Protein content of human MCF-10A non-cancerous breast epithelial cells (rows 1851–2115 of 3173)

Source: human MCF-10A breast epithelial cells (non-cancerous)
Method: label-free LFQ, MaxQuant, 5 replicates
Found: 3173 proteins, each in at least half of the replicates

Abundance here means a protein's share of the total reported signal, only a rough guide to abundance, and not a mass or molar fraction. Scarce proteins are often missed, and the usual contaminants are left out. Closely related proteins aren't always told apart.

1851. POLR2B	67 ppm
1852. CARM1	67 ppm
1853. NUP155	67 ppm
1854. HAGH	67 ppm
1855. CRK	67 ppm
1856. STIM1	67 ppm
1857. NUMB	67 ppm
1858. DRG1	66 ppm
1859. NCBP1	66 ppm
1860. LPCAT1	66 ppm
1861. PTPN12	66 ppm
1862. CSDE1	66 ppm
1863. SF3B6	66 ppm
1864. DPYSL3	66 ppm
1865. MMUT	66 ppm
1866. SEMA4B	66 ppm, found in 4 of 5
1867. ARHGEF1	66 ppm
1868. UBA3	66 ppm
1869. NOC2L	66 ppm
1870. SLC25A12	66 ppm
1871. SCO2	66 ppm
1872. NRAS	66 ppm
1873. NOP10	66 ppm, found in 4 of 5
1874. CBFB	66 ppm
1875. RBX1	66 ppm
1876. CD46	66 ppm, found in 4 of 5
1877. TFRC	66 ppm
1878. MRPS22	65 ppm
1879. MCM4	65 ppm
1880. PES1	65 ppm
1881. ADSS1	65 ppm
1882. P3H2	65 ppm
1883. DNAJC5	65 ppm
1884. ALDH1L2	65 ppm
1885. DAP3	65 ppm
1886. NIT1	65 ppm
1887. PPCS	65 ppm
1888. DERL1	65 ppm
1889. DDX23	65 ppm
1890. HDAC1	65 ppm
1891. PURB	64 ppm
1892. LRP1	64 ppm
1893. CDH3	64 ppm
1894. CSTF3	64 ppm
1895. PKN2	64 ppm
1896. ADPRS	64 ppm
1897. UNC45A	64 ppm
1898. PRRC2C	64 ppm
1899. LIMS1	64 ppm
1900. NME3	64 ppm
1901. ABHD11	64 ppm
1902. LSR	64 ppm
1903. UBXN1	63 ppm
1904. PCDH1	63 ppm
1905. ERMP1	63 ppm
1906. FAM83A	63 ppm
1907. PPID	63 ppm
1908. PLS1	63 ppm
1909. MRPS27	63 ppm
1910. TBC1D9B	63 ppm
1911. RPF2	63 ppm
1912. ATP6V1C1	63 ppm
1913. APPL1	63 ppm
1914. NSUN2	63 ppm
1915. SEH1L	63 ppm
1916. PTGFRN	63 ppm
1917. DGLUCY	63 ppm
1918. SH3PXD2B	63 ppm
1919. SART3	63 ppm
1920. TOM1	62 ppm
1921. ELMO3	62 ppm
1922. ACOX1	62 ppm
1923. LLGL2	62 ppm
1924. EIF2D	62 ppm
1925. FDXR	62 ppm
1926. PBDC1	62 ppm
1927. STAT1	62 ppm
1928. GBF1	62 ppm
1929. KPNA2	62 ppm
1930. GPS1	62 ppm
1931. NAGK	62 ppm
1932. DKFZp686O15119	62 ppm
1933. SERPINE1	62 ppm
1934. POLR2H	62 ppm
1935. PGP	62 ppm
1936. SVIL	62 ppm
1937. BAG5	62 ppm
1938. PUM1	62 ppm
1939. NDUFB1	62 ppm, found in 4 of 5
1940. RELA	62 ppm
1941. WASHC5	62 ppm
1942. GCDH	61 ppm
1943. GNS	61 ppm
1944. SUN1	61 ppm
1945. SRPK1	61 ppm
1946. UROD	61 ppm
1947. MAK16	61 ppm
1948. PTBP3	61 ppm
1949. CLUH	61 ppm
1950. TST	61 ppm, found in 4 of 5
1951. IGF2R	61 ppm
1952. SUMO1	61 ppm
1953. PEPD	61 ppm
1954. DDX18	61 ppm
1955. PARP4	61 ppm
1956. MARCKSL1	61 ppm, found in 4 of 5
1957. COPS7A	61 ppm
1958. GEMIN5	61 ppm
1959. UBL5	61 ppm
1960. RIC8A	61 ppm
1961. TPBG	60 ppm
1962. MPI	60 ppm
1963. UFD1	60 ppm
1964. NAPG	60 ppm
1965. MARK2	60 ppm
1966. NUP85	60 ppm
1967. STING1	60 ppm
1968. MRPS7	60 ppm
1969. PIR	60 ppm
1970. PPP2R5D	60 ppm
1971. ADPGK	60 ppm
1972. TOP2B	60 ppm
1973. UBQLN2	60 ppm
1974. EIF2B5	60 ppm
1975. HMGCS1	60 ppm
1976. PRNP	60 ppm
1977. NDUFB7	60 ppm
1978. LSM6	60 ppm
1979. SNX5	59 ppm
1980. SEC16A	59 ppm
1981. RPS6KA1	59 ppm
1982. CDC5L	59 ppm
1983. PCNP	59 ppm
1984. RTKN	59 ppm
1985. ATG7	59 ppm
1986. U2SURP	59 ppm
1987. TBL1XR1	59 ppm
1988. PTK2	59 ppm
1989. WDR82	59 ppm
1990. CUL1	59 ppm
1991. HSBP1	59 ppm
1992. LAS1L	59 ppm
1993. PDS5A	59 ppm
1994. UFL1	59 ppm
1995. UBXN4	59 ppm
1996. MRPS14	59 ppm
1997. NRDC	59 ppm
1998. ADD1	59 ppm
1999. GAPVD1	59 ppm
2000. TBL2	58 ppm
2001. TOM1L2	58 ppm
2002. TXNIP	58 ppm
2003. SLC38A2	58 ppm
2004. BLMH	58 ppm
2005. COX7A2L	58 ppm
2006. FLAD1	58 ppm
2007. AHCYL1	58 ppm
2008. SLC25A22	58 ppm
2009. MYCBP	58 ppm
2010. DRAP1	58 ppm
2011. EBNA1BP2	58 ppm
2012. HDDC2	58 ppm
2013. SRSF4	58 ppm
2014. COPS8	58 ppm
2015. CLTA	58 ppm
2016. MIPEP	58 ppm
2017. RABGGTB	58 ppm
2018. AP3D1	58 ppm
2019. VAV2	57 ppm
2020. RAVER1	57 ppm
2021. CHMP1B	57 ppm, found in 3 of 5
2022. DIS3	57 ppm
2023. THBD	57 ppm
2024. POLDIP2	57 ppm
2025. CRTAP	57 ppm
2026. ATP13A1	57 ppm
2027. CDS2	57 ppm
2028. GMPPB	57 ppm
2029. TNS4	57 ppm
2030. CDC73	57 ppm
2031. ASCC3	57 ppm
2032. SYNGR2	57 ppm, found in 4 of 5
2033. USP15	57 ppm
2034. MRPL37	57 ppm
2035. LSM7	57 ppm
2036. ARHGEF2	57 ppm
2037. SNX9	57 ppm
2038. PI4KA	57 ppm
2039. HTATIP2	57 ppm
2040. BPHL	57 ppm
2041. AASDHPPT	57 ppm
2042. MRPL32	56 ppm
2043. CCDC50	56 ppm
2044. CLIP1	56 ppm
2045. GNPAT	56 ppm
2046. GTPBP4	56 ppm
2047. PUM3	56 ppm
2048. C6orf132	56 ppm
2049. SCO1	56 ppm, found in 3 of 5
2050. RRS1	56 ppm
2051. FOSL2	56 ppm
2052. NOP16	56 ppm
2053. HINT2	56 ppm
2054. RAB25	56 ppm
2055. DCUN1D1	56 ppm
2056. SNRNP40	56 ppm
2057. PATL1	56 ppm
2058. RETSAT	55 ppm
2059. SDCBP	55 ppm
2060. PANX1	55 ppm
2061. ST14	55 ppm
2062. LSM3	55 ppm, found in 4 of 5
2063. PRKRA	55 ppm
2064. MCM6	55 ppm
2065. GNL3	55 ppm
2066. AACS	55 ppm
2067. PEX19	55 ppm
2068. HARS2	55 ppm
2069. NUP188	55 ppm
2070. CDCP1	55 ppm
2071. CBX5	55 ppm
2072. ARMC1	55 ppm
2073. ELP2	55 ppm
2074. PAPSS1	55 ppm
2075. MACROD1	55 ppm
2076. NT5C2	55 ppm
2077. RHOT2	55 ppm
2078. INPP1	55 ppm
2079. GSTZ1	55 ppm
2080. TSR1	55 ppm
2081. MAGT1	55 ppm
2082. BCAS2	55 ppm
2083. COQ9	55 ppm
2084. MICOS13	55 ppm
2085. NDUFB8	55 ppm
2086. DNAJA3	55 ppm
2087. NIFK	55 ppm
2088. MRPS9	55 ppm
2089. MTA2	54 ppm
2090. ARFGAP3	54 ppm
2091. TOP2A	54 ppm
2092. MTREX	54 ppm
2093. EXOC4	54 ppm
2094. CIAO1	54 ppm
2095. TBL3	54 ppm
2096. WDR26	54 ppm
2097. MRPS23	54 ppm
2098. MRPL41	54 ppm
2099. SYAP1	54 ppm
2100. DDX42	54 ppm
2101. FCHO2	54 ppm
2102. HSPA14	54 ppm
2103. RRAS2	54 ppm
2104. UPP1	54 ppm
2105. MRPL4	54 ppm
2106. GLTP	54 ppm
2107. NOP2	54 ppm
2108. GATAD2B	54 ppm
2109. PPM1F	54 ppm
2110. PRPF31	54 ppm
2111. ILK	54 ppm
2112. DNAJC11	53 ppm
2113. ARL3	53 ppm
2114. FAH	53 ppm
2115. AIP	53 ppm